== nreB Oxygen sensor histidine kinase NreB in Staphylococcus aureus ==

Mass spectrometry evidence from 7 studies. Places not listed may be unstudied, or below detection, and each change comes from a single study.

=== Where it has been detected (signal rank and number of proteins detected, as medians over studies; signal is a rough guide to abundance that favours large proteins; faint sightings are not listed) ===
• cultured cells  #1000 of 1600 (3 studies, 820 to 1100)

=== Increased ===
• A549 cell infection environment vs TSB medium, in ciprofloxacin-sensitive Staphylococcus aureus (strain NCTC 8325 background): 1.7× (n=3)

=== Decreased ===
• pooled human serum (2 h) vs RPMI 1640 medium (2 h), in Staphylococcus aureus strain BPH2819 cultured cells: 1.7× (n=6)
• crizotinib (0.5x MIC, 1 h) vs untreated, in S. aureus Newman cultured in TSB: 3.2× (n=3)
• crizotinib (0.5x MIC, 2 h) vs untreated, in S. aureus Newman cultured in TSB: 2× (n=3)
• 6 µM L15 (5 h) vs DMSO, in Staphylococcus aureus USA300 Lac (JE2) cells: 4.4× (n=4)
• 16 h vs 3 h of growth, in cells of Staphylococcus aureus USA300 LAC grown in TSB: 1.5× (n=4)